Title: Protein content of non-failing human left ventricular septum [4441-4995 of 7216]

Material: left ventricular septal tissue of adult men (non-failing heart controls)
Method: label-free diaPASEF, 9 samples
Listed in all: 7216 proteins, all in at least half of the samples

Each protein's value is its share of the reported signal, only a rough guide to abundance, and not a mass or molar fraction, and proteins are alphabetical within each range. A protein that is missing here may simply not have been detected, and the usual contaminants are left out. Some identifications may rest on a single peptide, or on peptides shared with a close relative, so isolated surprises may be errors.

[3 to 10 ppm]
symbol	protein_id
ADCK5	Q3MIX3
ADD2	P35612
AGO3	Q9H9G7
AKTIP	Q9H8T0
ALG1	Q9BT22
ALG5	Q9Y673
AMDHD2	Q9Y303
ANAPC7	Q9UJX3
ANKRD13A	Q8IZ07
ANKRD17	O75179
AP4E1	Q9UPM8
AP4S1	Q9Y587
APBB1	O00213
APLP2	Q06481
AQP7	O14520
ARFGAP3	Q9NP61
ARFIP1	P53367
ARHGAP31	Q2M1Z3
ARHGAP35	Q9NRY4
ARHGAP44	Q17R89
ARHGAP5	Q13017
ARHGEF2	Q92974
ARL6IP1	Q15041
ASB11	Q8WXH4
ASB2	Q96Q27
ASB5	Q8WWX0
ATG5	Q9H1Y0
ATP2B1	P20020
ATP6V0A2	Q9Y487
ATP6V1D	Q9Y5K8
ATRN	O75882
B3GALNT1	O75752
B4GALT1	P15291
BAD	Q92934
BAK1	Q16611
BCAS2	O75934
BCHE	P06276
BCL7B	Q9BQE9
BICD2	Q8TD16
BIN1	O00499
BLOC1S1	P78537
BRWD1	Q9NSI6
BTNL9	Q6UXG8
C11orf96	Q7Z7L8
C1orf198	Q9H425
C1QA	P02745
C1QTNF9	P0C862
C2orf88	Q9BSF0
C6orf47	O95873
C7orf25	Q9BPX7
CA8	P35219
CADM1	Q9BY67
CADPS	Q9ULU8
CALHM5	Q8N5C1
CAMK1	Q14012
CASKIN2	Q8WXE0
CASP1	P29466
CASTOR2	A6NHX0
CBL	P22681
CC2D1A	Q6P1N0
CCN1	O00622
CCNE2/CCNE1	O96020
CD38	P28907
CDC42BPA	Q5VT25
CDK11A	Q9UQ88
CDK16	Q00536
CDKAL1	Q5VV42
CEP85	Q6P2H3
CFHR3	Q02985
CHD3	Q12873
CHERP	Q8IWX8
CHPT1	Q8WUD6
CHRM2	P08172
CHST14	Q8NCH0
CLCN3	P51790
CLIC6	Q96NY7
CMTR1	Q8N1G2
CNOT1	A5YKK6
CNOT4	O95628
CNPY4	Q8N129
COA1	Q9GZY4
COG2	Q14746
COMMD6	Q7Z4G1
COMMD7	Q86VX2
COMMD8	Q9NX08
CORIN	Q9Y5Q5
CPEB2	Q7Z5Q1
CPN2	P22792
CPSF3	Q9UKF6
CRADD	P78560
CREB1	P16220
CRPPA	A4D126
CRTC1	Q6UUV9
CRTC3	Q6UUV7
CSNK1D	P48730
CTBP2	P56545
CTDNEP1	O95476
CTPS1	P17812
CTSC	P53634
CUEDC2	Q9H467
CUL4B	Q13620
CUL7	Q14999
CUX1	Q13948
CYBA	P13498
CYBB	P04839
CYBC1	Q9BQA9
CYP51A1	Q16850
DAB2	P98082
DAB2IP	Q5VWQ8
DCAF11	Q8TEB1
DCTPP1	Q9H773
DCUN1D3	Q8IWE4
DDHD2	O94830
DDI2	Q5TDH0
DDX19B	Q9UMR2
DHPS	P49366
DHX29	Q7Z478
DHX38	Q92620
DIRAS1	O95057
DKC1	O60832
DLG3	Q92796
DNAJB11	Q9UBS4
DNAJB12	Q9NXW2
DNAJC5	Q9H3Z4
DPAGT1	Q9H3H5
DPCD	Q9BVM2
DPY30	Q9C005
DR1	Q01658
DTD1	Q8TEA8
DTX3L	Q8TDB6
DUSP14	O95147
DUSP22	Q9NRW4
DUSP23	Q9BVJ7
DYRK1A	Q13627
EFL1	Q7Z2Z2
EGFR	P00533
EIF2B2	P49770
EIF4EBP1	Q13541
EIF5A2	Q9GZV4
ELAC2	Q9BQ52
ELN	P15502
ELP2	Q6IA86
EMG1	Q92979
EML4	Q9HC35
ENDOD1	O94919
ENGASE	Q8NFI3
ENY2	Q9NPA8
EPS8	Q12929
ERAL1	O75616
ERLIN1	O75477
EVL	Q9UI08
EVPL	Q92817
EXOSC2	Q13868
EXOSC9	Q06265
F11	P03951
F3	P13726
FAHD2B	Q6P2I3
FAM168B	A1KXE4
FAM184A	Q8NB25
FAM20B	O75063
FAM89B	Q8N5H3
FASTKD1	Q53R41
FBXO2	Q9UK22
FBXO30	Q8TB52
FBXO6	Q9NRD1
FCGR3A	P08637
FERMT3	Q86UX7
FGD4	Q96M96
FGF2	P09038
FMNL3	Q8IVF7
FNBP1	Q96RU3
FNBP1L	Q5T0N5
FPGS	Q05932
FYN	P06241
G6PC3	Q9BUM1
GABARAP	O95166
GAR1	Q9NY12
GAREM1	Q9H706
GAS2	O43903
GATM	P50440
GBA2	Q9HCG7
GCA	P28676
GGA2	Q9UJY4
GGCX	P38435
GGH	Q92820
GIMAP5	Q96F15
GIMAP7	Q8NHV1
GJA3	Q9Y6H8
GLMN	Q92990
GMFG	O60234
GNG5	P63218
GNL1	P36915
GOLGA3	Q08378
GOLGA7	Q7Z5G4
GOLIM4	O00461
GOLPH3L	Q9H4A5
GPAM	Q9HCL2
GPM6B	Q13491
GPR107	Q5VW38
GPRC5B	Q9NZH0
GRK2	P25098
GSDME	O60443
GTF2F2	P13984
GTPBP10	A4D1E9
GUCY1A2	P33402
HAAO	P46952
HABP4	Q5JVS0
HACD3	Q9P035
HAP1	P54257
HDAC2	Q92769
HDDC3	Q8N4P3
HECW2	Q9P2P5
HEMK2	Q9Y5N5
HERC3	Q15034
HIF1AN	Q9NWT6
HM13	Q8TCT9
HOMER3	Q9NSC5
HOPX	Q9BPY8
HTT	P42858
HYPK	Q9NX55
IDO1	P14902
IFIT1	P09914
IGFBP3	P17936
IGFBP4	P22692
IGHV1-18	A0A0C4DH31
IGHV1-45	A0A0A0MS14
IGHV2-26	A0A0B4J1V2
IGHV3-15	A0A0B4J1V0
IGKV1-17	P01599
IGKV1-39/IGKV1D-39	P01597
IGKV3D-20	A0A0C4DH25
IGKV6-21	A0A0C4DH24
IGLV3-25	P01717
IGLV9-49	A0A0B4J1Y8
IK	Q13123
IL16	Q14005
ILKAP	Q9H0C8
IPO11	Q9UI26
IQGAP2	Q13576
IQSEC1	Q6DN90
IRF2BPL	Q9H1B7
ISY1	Q9ULR0
ITCH	Q96J02
IVNS1ABP	Q9Y6Y0
JAGN1	Q8N5M9
JMJD6	Q6NYC1
KBTBD11	O94819
KEL	P23276
KIAA1191	Q96A73
KMT2A	Q03164
KPNA2	P52292
LARGE1	O95461
LCMT2	O60294
LCN2	P80188
LMBRD1	Q9NUN5
LMF2	Q9BU23
LMTK2	Q8IWU2
LPGAT1	Q92604
LRRC2	Q9BYS8
LRRC32	Q14392
LSM14A	Q8ND56
LSM14B	Q9BX40
LYNX1	P0DP58
LYSMD1	Q96S90
LYSMD3	Q7Z3D4
MAGI1	Q96QZ7
MAP3K7	O43318
MASP2	O00187
MAST2	Q6P0Q8
MBD3	O95983
MBLAC2	Q68D91
MEAK7	Q6P9B6
METTL15	A6NJ78
MFSD10	Q14728
MGMT	P16455
MICAL2	O94851
MIF	P14174
MIOS	Q9NXC5
MLF1	P58340
MMP9	P14780
MMS19	Q96T76
MNDA	P41218
MPDU1	O75352
MPP7	Q5T2T1
MRGPRF	Q96AM1
MRPL2	Q5T653
MRPL55	Q7Z7F7
MRPS14	O60783
MSTO1	Q9BUK6
MTA3	Q9BTC8
MTG1	Q9BT17
MTMR10	Q9NXD2
MTREX	P42285
MXRA8	Q9BRK3
MYH2	Q9UKX2
MYO6	Q9UM54
MZT1	Q08AG7
NAA20	P61599
NAA35	Q5VZE5
NASP	P49321
NCALD	P61601
NCBP1	Q09161
NCBP2	P52298
NCBP3	Q53F19
NCF2	P19878
NCK1	P16333
NCOA5	Q9HCD5
NCOR1	O75376
NEB	P20929
NECAP2	Q9NVZ3
NEDD4	P46934
NELFB	Q8WX92
NFYC	Q13952
NHEJ1	Q9H9Q4
NME2P1	O60361
NMRK1	Q9NWW6
NMT2	O60551
NRBP2	Q9NSY0
NUDT12	Q9BQG2
NUMB	P49757
NUP107	P57740
OAS3	Q9Y6K5
OGFOD3	Q6PK18
OGFR	Q9NZT2
ORMDL1	Q9P0S3
OS9	Q13438
OSBPL8	Q9BZF1
OXR1	Q8N573
PAQR9	Q6ZVX9
PCDH7	O60245
PCK2	Q16822
PCOLCE2	Q9UKZ9
PCYOX1L	Q8NBM8
PDE1A	P54750
PDGFRB	P09619
PDLIM2	Q96JY6
PDPK1	O15530
PDXDC1	Q6P996
PEAK1	Q9H792
PET117	Q6UWS5
PEX16	Q9Y5Y5
PIK3C3	Q8NEB9
PIN4	Q9Y237
PIP4K2A	P48426
PKN3	Q6P5Z2
PLBD1	Q6P4A8
PLBD2	Q8NHP8
PLCD1	P51178
PLEKHO2	Q8TD55
PLPPR4	Q7Z2D5
PLXNB1	O43157
PMF1	Q6P1K2
PNPLA2	Q96AD5
POGLUT1	Q8NBL1
POGZ	Q7Z3K3
PPBP	P02775
PPIP5K2	O43314
PPP1R8	Q12972
PPP2R3B	Q9Y5P8
PPP4R3A	Q6IN85
PRKAB1	Q9Y478
PRMT7	Q9NVM4
PROCR	Q9UNN8
PRP4K	Q13523
PRPF40A	O75400
PSMA8	Q8TAA3
PSMG2	Q969U7
PTDSS1	P48651
PTGIS	Q16647
PTGS1	P23219
PTPN9	P43378
PTX3	P26022
PXDNL	A1KZ92
PYCR2	Q96C36
R3HCC1	Q9Y3T6
RAB11FIP5	Q9BXF6
RAB34	Q9BZG1
RAD50	Q92878
RAE1	P78406
RALGAPB	Q86X10
RANGRF	Q9HD47
RAP2C	Q9Y3L5
RAPH1	Q70E73
RBM10	P98175
RCC1L	Q96I51
RECK	O95980
REEP1	Q9H902
RFT1	Q96AA3
RGCC	Q9H4X1
RGS10	O43665
RGS3	P49796
RGS6	P49758
RHOD	O00212
RILPL1	Q5EBL4
RIMOC1	A6NDU8
RING1	Q06587
RIPOR1	Q6ZS17
RNASE4	P34096
RNF181	Q9P0P0
RNF20	Q5VTR2
RPAP3	Q9H6T3
RPL24	P83731
RPL39/RPL39P5	P62891
RPS6KB1	P23443
RSL1D1	O76021
RTL8C	A6ZKI3
RWDD4	Q6NW29
RYR3	Q15413
S100A9	P06702
S100P	P25815
SBF1	O95248
SDC2	P34741
SDF2	Q99470
SDHAF3	Q9NRP4
SEC61A1	P61619
SELENOH	Q8IZQ5
SELENOO	Q9BVL4
SELENOS	Q9BQE4
SELENOT	P62341
SERPINA5	P05154
SERPINA6	P08185
SFXN2	Q96NB2
SFXN5	Q8TD22
SGPL1	O95470
SH3D19	Q5HYK7
SH3RF2	Q8TEC5
SHANK3	Q9BYB0
SIL1	Q9H173
SLAIN2	Q9P270
SLC12A2	P55011
SLC25A19	Q9HC21
SLC25A26	Q70HW3
SLC25A44	Q96H78
SLC25A51	Q9H1U9
SLC29A1	Q99808
SLC39A14	Q15043
SLC41A3	Q96GZ6
SLC9A6	Q92581
SMAP2	Q8WU79
SMARCB1	Q12824
SMARCC2	Q8TAQ2
SMARCE1	Q969G3
SMCHD1	A6NHR9
SMCO1	Q147U7
SMDT1	Q9H4I9
SMIM1	B2RUZ4
SNCA	P37840
SNRNP27	Q8WVK2
SNX4	O95219
SPG21	Q9NZD8
SRPK2	P78362
SRR	Q9GZT4
SS18	Q15532
SSC5D	A1L4H1
ST3GAL1	Q11201
STAB1	Q9NY15
STEAP3	Q658P3
STK11IP	Q8N1F8
STK25	O00506
STRIP1	Q5VSL9
STX3	Q13277
STX5	Q13190
SUMF2	Q8NBJ7
SYAP1	Q96A49
SYNC	Q9H7C4
SYNGR1	O43759
TAPT1	Q6NXT6
TAX1BP1	Q86VP1
TBC1D5	Q92609
TBK1	Q9UHD2
TBL2	Q9Y4P3
TCEA1	P23193
TCF25	Q9BQ70
TGFBRAP1	Q8WUH2
TH	P07101
THBD	P07204
THOC3	Q96J01
THOC5	Q13769
THYN1	Q9P016
TIMP1	P01033
TM9SF1	O15321
TMEM106B	Q9NUM4
TMEM129	A0AVI4
TMEM141	Q96I45
TMEM164	Q5U3C3
TMEM184C	Q9NVA4
TMEM242	Q9NWH2
TMEM47	Q9BQJ4
TMEM68	Q96MH6
TMEM88	Q6PEY1
TMUB2	Q71RG4
TNIK	Q9UKE5
TOP1	P11387
TOR1A	O14656
TRAPPC10	P48553
TRAPPC13	A5PLN9
TRAPPC2/TRAPPC2B	P0DI81
TRIM16	O95361
TRIM21	P19474
TRIM3	O75382
TRIM32	Q13049
TRIM47	Q96LD4
TRIP11	Q15643
TRIP4	Q15650
TRMT11	Q7Z4G4
TRPT1	Q86TN4
TRUB1	Q8WWH5
TSC22D1	Q15714
TSEN15	Q8WW01
TTC39A	Q5SRH9
TXNDC9	O14530
TYW5	A2RUC4
U2SURP	O15042
UBA7	P41226
UBAP1	Q9NZ09
UBE2G2	P60604
UBE2Q1	Q7Z7E8
UBL7	Q96S82
UBR7	Q8N806
UBTD1	Q9HAC8
UFSP1	Q6NVU6
UIMC1	Q96RL1
UMAD1	C9J7I0
UMPS	P11172
UNC119B	A6NIH7
UPRT	Q96BW1
URI1	O94763
USF2	Q15853
USP13	Q92995
USP8	P40818
UXS1	Q8NBZ7
VARS2	Q5ST30
VIT	Q6UXI7
VMA12	Q8N511
VPS13D	Q5THJ4
VTI1B	Q9UEU0
WASL	O00401
WDFY1	Q8IWB7
WDR45B	Q5MNZ6
WDR47	O94967
WNK2	Q9Y3S1
XPR1	Q9UBH6
ZBTB20	Q9HC78
ZC3HAV1	Q7Z2W4
ZFAND2B	Q8WV99
ZFP36L1	Q07352
ZFR	Q96KR1
ZFYVE16	Q7Z3T8
ZNF148	Q9UQR1
ZNF207	O43670
ZNF326	Q5BKZ1
ZNF702P	Q9H963
ZNRD2	O60232
ZRANB2	O95218
ZYG11B	Q9C0D3